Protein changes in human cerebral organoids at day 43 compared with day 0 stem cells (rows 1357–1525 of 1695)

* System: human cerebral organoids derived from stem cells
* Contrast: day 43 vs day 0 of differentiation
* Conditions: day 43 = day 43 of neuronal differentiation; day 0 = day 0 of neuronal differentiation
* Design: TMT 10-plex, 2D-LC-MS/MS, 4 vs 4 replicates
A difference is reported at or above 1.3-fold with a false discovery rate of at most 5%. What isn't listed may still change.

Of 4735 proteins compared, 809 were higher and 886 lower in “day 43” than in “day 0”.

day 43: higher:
{"symbol": "GDAP1L1", "protein id": "Q96MZ0", "factor": "1.4x", "same direction in": "4/4", "q": 0.01}
{"symbol": "DIP2B", "protein id": "Q9P265", "factor": "1.4x", "same direction in": "4/4", "q": 0.003}
{"symbol": "LANCL2", "protein id": "Q9NS86", "factor": "1.4x", "same direction in": "4/4", "q": 0.02}
{"symbol": "A0A1W2PNV4", "protein id": "A0A1W2PNV4", "factor": "1.4x", "same direction in": "4/4", "q": 0.03}
{"symbol": "TSG101", "protein id": "Q99816", "factor": "1.4x", "same direction in": "4/4", "q": 0.003}
{"symbol": "KHDRBS1", "protein id": "Q07666", "factor": "1.4x", "same direction in": "4/4", "q": 0.006}
{"symbol": "DYNC1I2", "protein id": "Q13409", "factor": "1.4x", "same direction in": "4/4", "q": 0.006}
{"symbol": "THYN1", "protein id": "Q9P016", "factor": "1.4x", "same direction in": "4/4", "q": 0.004}
{"symbol": "GOT1", "protein id": "P17174", "factor": "1.4x", "same direction in": "4/4", "q": 0.002}
{"symbol": "CAT", "protein id": "P04040", "factor": "1.4x", "same direction in": "4/4", "q": 0.003}
{"symbol": "MTFR1L", "protein id": "Q9H019", "factor": "1.4x", "same direction in": "3/3", "q": 0.03}
{"symbol": "MACROH2A1", "protein id": "O75367", "factor": "1.4x", "same direction in": "4/4", "q": 0.0009}
{"symbol": "PRPSAP2", "protein id": "O60256", "factor": "1.4x", "same direction in": "4/4", "q": 0.02}
{"symbol": "FKBP9", "protein id": "O95302", "factor": "1.4x", "same direction in": "3/3", "q": 0.03}
{"symbol": "CRB2", "protein id": "Q5IJ48", "factor": "1.4x", "same direction in": "4/4", "q": 0.02}
{"symbol": "EIF2B1", "protein id": "Q14232", "factor": "1.4x", "same direction in": "4/4", "q": 0.01}
{"symbol": "ACAT2", "protein id": "Q9BWD1", "factor": "1.4x", "same direction in": "4/4", "q": 0.002}
{"symbol": "ABI1", "protein id": "Q8IZP0", "factor": "1.4x", "same direction in": "4/4", "q": 0.01}
{"symbol": "PPP2R5E", "protein id": "Q16537", "factor": "1.4x", "same direction in": "4/4", "q": 0.003}
{"symbol": "FRYL", "protein id": "O94915", "factor": "1.4x", "same direction in": "4/4", "q": 0.01}
{"symbol": "CPSF6", "protein id": "Q16630", "factor": "1.4x", "same direction in": "4/4", "q": 0.01}
{"symbol": "HP1BP3", "protein id": "Q5SSJ5", "factor": "1.4x", "same direction in": "4/4", "q": 0.02}
{"symbol": "PMVK", "protein id": "Q15126", "factor": "1.4x", "same direction in": "4/4", "q": 0.002}
{"symbol": "NAPB", "protein id": "Q9H115", "factor": "1.4x", "same direction in": "4/4", "q": 0.02}
{"symbol": "PTBP2", "protein id": "Q9UKA9", "factor": "1.4x", "same direction in": "4/4", "q": 0.02}
{"symbol": "RNMT", "protein id": "O43148", "factor": "1.4x", "same direction in": "4/4", "q": 0.02}
{"symbol": "CYFIP2", "protein id": "Q96F07", "factor": "1.4x", "same direction in": "4/4", "q": 0.002}
{"symbol": "SF1", "protein id": "Q15637", "factor": "1.4x", "same direction in": "4/4", "q": 0.03}
{"symbol": "PGM2L1", "protein id": "Q6PCE3", "factor": "1.4x", "same direction in": "4/4", "q": 0.01}
{"symbol": "RBSN", "protein id": "Q9H1K0", "factor": "1.4x", "same direction in": "4/4", "q": 0.01}
{"symbol": "SEC31A", "protein id": "O94979", "factor": "1.4x", "same direction in": "4/4", "q": 0.001}
{"symbol": "TBC1D10B", "protein id": "Q4KMP7", "factor": "1.4x", "same direction in": "3/3", "q": 0.03}
{"symbol": "XIRP2", "protein id": "A4UGR9", "factor": "1.4x", "same direction in": "4/4", "q": 0.004}
{"symbol": "PSAP", "protein id": "P07602", "factor": "1.4x", "same direction in": "4/4", "q": 0.003}
{"symbol": "TMCC1", "protein id": "O94876", "factor": "1.4x", "same direction in": "4/4", "q": 0.03}
{"symbol": "FNDC3A", "protein id": "Q9Y2H6", "factor": "1.4x", "same direction in": "3/3", "q": 0.02}
{"symbol": "DYNC2H1", "protein id": "Q8NCM8", "factor": "1.4x", "same direction in": "3/3", "q": 0.02}
{"symbol": "NGLY1", "protein id": "Q96IV0", "factor": "1.4x", "same direction in": "4/4", "q": 0.02}
{"symbol": "PGM3", "protein id": "O95394", "factor": "1.4x", "same direction in": "4/4", "q": 0.01}
{"symbol": "DPP7", "protein id": "Q9UHL4", "factor": "1.4x", "same direction in": "4/4", "q": 0.01}
{"symbol": "ATRIP", "protein id": "Q8WXE1", "factor": "1.4x", "same direction in": "4/4", "q": 0.01}
{"symbol": "TM9SF1", "protein id": "O15321", "factor": "1.4x", "same direction in": "4/4", "q": 0.04}
{"symbol": "HNRNPK", "protein id": "P61978", "factor": "1.4x", "same direction in": "4/4", "q": 0.01}
{"symbol": "VAT1", "protein id": "Q99536", "factor": "1.4x", "same direction in": "4/4", "q": 0.003}
{"symbol": "CPSF7", "protein id": "Q8N684", "factor": "1.4x", "same direction in": "4/4", "q": 0.003}
{"symbol": "CD2BP2", "protein id": "O95400", "factor": "1.4x", "same direction in": "4/4", "q": 0.02}
{"symbol": "UBE2I", "protein id": "P63279", "factor": "1.4x", "same direction in": "4/4", "q": 0.002}
{"symbol": "SH3GLB2", "protein id": "Q9NR46", "factor": "1.4x", "same direction in": "4/4", "q": 0.007}
{"symbol": "HNRNPH3", "protein id": "P31942", "factor": "1.4x", "same direction in": "4/4", "q": 0.02}
{"symbol": "UBLCP1", "protein id": "Q8WVY7", "factor": "1.4x", "same direction in": "4/4", "q": 0.01}
{"symbol": "CUTA", "protein id": "O60888", "factor": "1.4x", "same direction in": "4/4", "q": 0.009}
{"symbol": "PURB", "protein id": "Q96QR8", "factor": "1.4x", "same direction in": "4/4", "q": 0.02}
{"symbol": "TNC", "protein id": "P24821", "factor": "1.4x", "same direction in": "4/4", "q": 0.01}
{"symbol": "FKBP3", "protein id": "Q00688", "factor": "1.3x", "same direction in": "4/4", "q": 0.006}
{"symbol": "HINT2", "protein id": "Q9BX68", "factor": "1.3x", "same direction in": "4/4", "q": 0.004}
{"symbol": "ILF2", "protein id": "Q12905", "factor": "1.3x", "same direction in": "4/4", "q": 0.01}
{"symbol": "PANK4", "protein id": "Q9NVE7", "factor": "1.3x", "same direction in": "4/4", "q": 0.009}
{"symbol": "TBC1D24", "protein id": "Q9ULP9", "factor": "1.3x", "same direction in": "3/3", "q": 0.02}
{"symbol": "PRXL2B", "protein id": "Q8TBF2", "factor": "1.3x", "same direction in": "4/4", "q": 0.03}
{"symbol": "RAP1GDS1", "protein id": "P52306", "factor": "1.3x", "same direction in": "4/4", "q": 0.02}
{"symbol": "NEU3", "protein id": "Q9UQ49", "factor": "1.3x", "same direction in": "4/4", "q": 0.02}
{"symbol": "SLK", "protein id": "Q9H2G2", "factor": "1.3x", "same direction in": "4/4", "q": 0.009}
{"symbol": "CAMK1D", "protein id": "Q8IU85", "factor": "1.3x", "same direction in": "4/4", "q": 0.01}
{"symbol": "RP2", "protein id": "O75695", "factor": "1.3x", "same direction in": "4/4", "q": 0.004}
{"symbol": "PSMB4", "protein id": "P28070", "factor": "1.3x", "same direction in": "4/4", "q": 0.005}
{"symbol": "GTF2F1", "protein id": "P35269", "factor": "1.3x", "same direction in": "4/4", "q": 0.009}
{"symbol": "PSMA7", "protein id": "O14818", "factor": "1.3x", "same direction in": "4/4", "q": 0.002}
{"symbol": "PTPRS", "protein id": "Q13332", "factor": "1.3x", "same direction in": "4/4", "q": 0.03}
{"symbol": "NIPSNAP2", "protein id": "O75323", "factor": "1.3x", "same direction in": "4/4", "q": 0.01}
{"symbol": "USP5", "protein id": "P45974", "factor": "1.3x", "same direction in": "4/4", "q": 0.009}
{"symbol": "WIPI2", "protein id": "Q9Y4P8", "factor": "1.3x", "same direction in": "4/4", "q": 0.02}
{"symbol": "AK3", "protein id": "Q9UIJ7", "factor": "1.3x", "same direction in": "4/4", "q": 0.002}
{"symbol": "ARHGAP35", "protein id": "Q9NRY4", "factor": "1.3x", "same direction in": "4/4", "q": 0.003}
{"symbol": "SCP2", "protein id": "P22307", "factor": "1.3x", "same direction in": "4/4", "q": 0.001}
{"symbol": "GNPDA1", "protein id": "P46926", "factor": "1.3x", "same direction in": "4/4", "q": 0.004}
{"symbol": "RABGEF1", "protein id": "Q9UJ41", "factor": "1.3x", "same direction in": "4/4", "q": 0.02}
{"symbol": "NOTCH2", "protein id": "Q04721", "factor": "1.3x", "same direction in": "3/3", "q": 0.05}
{"symbol": "SET/SETSIP", "protein id": "Q01105", "factor": "1.3x", "same direction in": "4/4", "q": 0.02}
{"symbol": "CKAP4", "protein id": "Q07065", "factor": "1.3x", "same direction in": "4/4", "q": 0.009}
{"symbol": "VTA1", "protein id": "Q9NP79", "factor": "1.3x", "same direction in": "4/4", "q": 0.01}
{"symbol": "H1-0", "protein id": "P07305", "factor": "1.3x", "same direction in": "3/3", "q": 0.02}
{"symbol": "NUBP1", "protein id": "P53384", "factor": "1.3x", "same direction in": "3/3", "q": 0.04}
{"symbol": "CAMSAP1", "protein id": "Q5T5Y3", "factor": "1.3x", "same direction in": "4/4", "q": 0.02}
{"symbol": "ARL8A", "protein id": "Q96BM9", "factor": "1.3x", "same direction in": "4/4", "q": 0.003}

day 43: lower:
{"gene": "HSP90AB1", "protein id": "P08238", "factor": "1.4x", "same direction in": "4/4", "q": 0.002}
{"gene": "RPS7", "protein id": "P62081", "factor": "1.4x", "same direction in": "4/4", "q": 0.0009}
{"gene": "LPCAT3", "protein id": "Q6P1A2", "factor": "1.4x", "same direction in": "2/2", "q": 0.04}
{"gene": "NDUFA9", "protein id": "Q16795", "factor": "1.4x", "same direction in": "4/4", "q": 0.0009}
{"gene": "HECTD1", "protein id": "Q9ULT8", "factor": "1.4x", "same direction in": "4/4", "q": 0.004}
{"gene": "MSH2", "protein id": "P43246", "factor": "1.4x", "same direction in": "4/4", "q": 0.001}
{"gene": "AAAS", "protein id": "Q9NRG9", "factor": "1.4x", "same direction in": "4/4", "q": 0.005}
{"gene": "TUFM", "protein id": "P49411", "factor": "1.4x", "same direction in": "4/4", "q": 0.0008}
{"gene": "PGAM5", "protein id": "Q96HS1", "factor": "1.4x", "same direction in": "4/4", "q": 0.002}
{"gene": "GPX7", "protein id": "Q96SL4", "factor": "1.4x", "same direction in": "2/2", "q": 0.03}
{"gene": "RCC2", "protein id": "Q9P258", "factor": "1.4x", "same direction in": "4/4", "q": 0.01}
{"gene": "CTSD", "protein id": "P07339", "factor": "1.4x", "same direction in": "4/4", "q": 0.0007}
{"gene": "NDUFS1", "protein id": "P28331", "factor": "1.4x", "same direction in": "4/4", "q": 0.001}
{"gene": "OGFOD1", "protein id": "Q8N543", "factor": "1.4x", "same direction in": "4/4", "q": 0.05}
{"gene": "ATP1B3", "protein id": "P54709", "factor": "1.4x", "same direction in": "4/4", "q": 0.003}
{"gene": "NUP155", "protein id": "O75694", "factor": "1.4x", "same direction in": "4/4", "q": 0.0007}
{"gene": "EXOSC3", "protein id": "Q9NQT5", "factor": "1.4x", "same direction in": "3/3", "q": 0.04}
{"gene": "PRDX4", "protein id": "Q13162", "factor": "1.4x", "same direction in": "4/4", "q": 0.003}
{"gene": "KGD4", "protein id": "P82909", "factor": "1.4x", "same direction in": "4/4", "q": 0.004}
{"gene": "TSPAN6", "protein id": "O43657", "factor": "1.4x", "same direction in": "4/4", "q": 0.007}
{"gene": "PHGDH", "protein id": "O43175", "factor": "1.4x", "same direction in": "4/4", "q": 0.0007}
{"gene": "PELP1", "protein id": "Q8IZL8", "factor": "1.4x", "same direction in": "4/4", "q": 0.0009}
{"gene": "TMT1A", "protein id": "Q9H8H3", "factor": "1.4x", "same direction in": "4/4", "q": 0.03}
{"gene": "INTS5", "protein id": "Q6P9B9", "factor": "1.4x", "same direction in": "4/4", "q": 0.01}
{"gene": "EDIL3", "protein id": "O43854", "factor": "1.4x", "same direction in": "4/4", "q": 0.001}
{"gene": "COX6B1", "protein id": "P14854", "factor": "1.4x", "same direction in": "4/4", "q": 0.007}
{"gene": "TCEA1", "protein id": "P23193", "factor": "1.4x", "same direction in": "3/3", "q": 0.02}
{"gene": "FKBP8", "protein id": "Q14318", "factor": "1.4x", "same direction in": "4/4", "q": 0.002}
{"gene": "TAX1BP3", "protein id": "O14907", "factor": "1.4x", "same direction in": "4/4", "q": 0.02}
{"gene": "NDUFB11", "protein id": "Q9NX14", "factor": "1.4x", "same direction in": "4/4", "q": 0.005}
{"gene": "MRPL44", "protein id": "Q9H9J2", "factor": "1.4x", "same direction in": "4/4", "q": 0.002}
{"gene": "GATAD2A", "protein id": "Q86YP4", "factor": "1.4x", "same direction in": "3/3", "q": 0.04}
{"gene": "SLC35A4", "protein id": "L0R6Q1", "factor": "1.4x", "same direction in": "4/4", "q": 0.02}
{"gene": "ZNF462", "protein id": "Q96JM2", "factor": "1.4x", "same direction in": "4/4", "q": 0.02}
{"gene": "H3C1/H3-4", "protein id": "P68431", "factor": "1.4x", "same direction in": "4/4", "q": 0.02}
{"gene": "RACK1", "protein id": "P63244", "factor": "1.4x", "same direction in": "4/4", "q": 0.004}
{"gene": "TIMM50", "protein id": "Q3ZCQ8", "factor": "1.4x", "same direction in": "4/4", "q": 0.002}
{"gene": "PRKCI", "protein id": "P41743", "factor": "1.4x", "same direction in": "4/4", "q": 0.005}
{"gene": "RPL30", "protein id": "P62888", "factor": "1.4x", "same direction in": "4/4", "q": 0.0009}
{"gene": "HSD17B4", "protein id": "P51659", "factor": "1.4x", "same direction in": "4/4", "q": 0.005}
{"gene": "EXOSC10", "protein id": "Q01780", "factor": "1.4x", "same direction in": "4/4", "q": 0.007}
{"gene": "NUP205", "protein id": "Q92621", "factor": "1.4x", "same direction in": "4/4", "q": 0.0009}
{"gene": "KIFC1", "protein id": "Q9BW19", "factor": "1.4x", "same direction in": "4/4", "q": 0.04}
{"gene": "DDOST", "protein id": "P39656", "factor": "1.4x", "same direction in": "4/4", "q": 0.0008}
{"gene": "DHX29", "protein id": "Q7Z478", "factor": "1.4x", "same direction in": "4/4", "q": 0.009}
{"gene": "MRPL50", "protein id": "Q8N5N7", "factor": "1.4x", "same direction in": "4/4", "q": 0.003}
{"gene": "HK2", "protein id": "P52789", "factor": "1.4x", "same direction in": "4/4", "q": 0.001}
{"gene": "EIF5A/EIF5AL1", "protein id": "P63241", "factor": "1.4x", "same direction in": "4/4", "q": 0.002}
{"gene": "HDLBP", "protein id": "Q00341", "factor": "1.4x", "same direction in": "4/4", "q": 0.001}
{"gene": "CHMP7", "protein id": "Q8WUX9", "factor": "1.4x", "same direction in": "3/3", "q": 0.02}
{"gene": "MLEC", "protein id": "Q14165", "factor": "1.4x", "same direction in": "4/4", "q": 0.003}
{"gene": "RPS6", "protein id": "P62753", "factor": "1.4x", "same direction in": "4/4", "q": 0.009}
{"gene": "DNAJA1", "protein id": "P31689", "factor": "1.4x", "same direction in": "4/4", "q": 0.003}
{"gene": "FERMT2", "protein id": "Q96AC1", "factor": "1.4x", "same direction in": "4/4", "q": 0.008}
{"gene": "SFRP1", "protein id": "Q8N474", "factor": "1.4x", "same direction in": "3/3", "q": 0.01}
{"gene": "NDUFAF2", "protein id": "Q8N183", "factor": "1.4x", "same direction in": "4/4", "q": 0.003}
{"gene": "LARP1", "protein id": "Q6PKG0", "factor": "1.4x", "same direction in": "4/4", "q": 0.003}
{"gene": "PTBP3", "protein id": "O95758", "factor": "1.4x", "same direction in": "4/4", "q": 0.02}
{"gene": "SMPD4", "protein id": "Q9NXE4", "factor": "1.4x", "same direction in": "4/4", "q": 0.003}
{"gene": "PDHB", "protein id": "P11177", "factor": "1.4x", "same direction in": "4/4", "q": 0.0007}
{"gene": "NUP188", "protein id": "Q5SRE5", "factor": "1.4x", "same direction in": "4/4", "q": 0.002}
{"gene": "UQCRC2", "protein id": "P22695", "factor": "1.4x", "same direction in": "4/4", "q": 0.002}
{"gene": "FXR1", "protein id": "P51114", "factor": "1.4x", "same direction in": "4/4", "q": 0.002}
{"gene": "UBE4B", "protein id": "O95155", "factor": "1.4x", "same direction in": "4/4", "q": 0.03}
{"gene": "CAPN1", "protein id": "P07384", "factor": "1.4x", "same direction in": "4/4", "q": 0.003}
{"gene": "SUPV3L1", "protein id": "Q8IYB8", "factor": "1.4x", "same direction in": "4/4", "q": 0.02}
{"gene": "NDUFA8", "protein id": "P51970", "factor": "1.4x", "same direction in": "4/4", "q": 0.0009}
{"gene": "NUDCD1", "protein id": "Q96RS6", "factor": "1.4x", "same direction in": "4/4", "q": 0.002}
{"gene": "UPF3B", "protein id": "Q9BZI7", "factor": "1.4x", "same direction in": "3/3", "q": 0.03}
{"gene": "UBE2K", "protein id": "P61086", "factor": "1.4x", "same direction in": "4/4", "q": 0.003}
{"gene": "DUT", "protein id": "P33316", "factor": "1.4x", "same direction in": "4/4", "q": 0.009}
{"gene": "CALR", "protein id": "P27797", "factor": "1.4x", "same direction in": "4/4", "q": 0.001}
{"gene": "DDX5", "protein id": "P17844", "factor": "1.4x", "same direction in": "4/4", "q": 0.002}
{"gene": "DNAJC10", "protein id": "Q8IXB1", "factor": "1.4x", "same direction in": "4/4", "q": 0.002}
{"gene": "IMPDH2", "protein id": "P12268", "factor": "1.4x", "same direction in": "4/4", "q": 0.001}
{"gene": "PNPLA6", "protein id": "Q8IY17", "factor": "1.4x", "same direction in": "4/4", "q": 0.01}
{"gene": "TRIM24", "protein id": "O15164", "factor": "1.4x", "same direction in": "4/4", "q": 0.004}
{"gene": "LARS1", "protein id": "Q9P2J5", "factor": "1.4x", "same direction in": "4/4", "q": 0.0008}
{"gene": "MRPL37", "protein id": "Q9BZE1", "factor": "1.4x", "same direction in": "4/4", "q": 0.002}
{"gene": "DHFR", "protein id": "P00374", "factor": "1.4x", "same direction in": "4/4", "q": 0.003}
{"gene": "LAS1L", "protein id": "Q9Y4W2", "factor": "1.4x", "same direction in": "4/4", "q": 0.005}
{"gene": "DNMT1", "protein id": "P26358", "factor": "1.4x", "same direction in": "4/4", "q": 0.009}
{"gene": "FECH", "protein id": "P22830", "factor": "1.4x", "same direction in": "4/4", "q": 0.02}
{"gene": "OCIAD1", "protein id": "Q9NX40", "factor": "1.4x", "same direction in": "4/4", "q": 0.005}
{"gene": "RARS2", "protein id": "Q5T160", "factor": "1.4x", "same direction in": "4/4", "q": 0.01}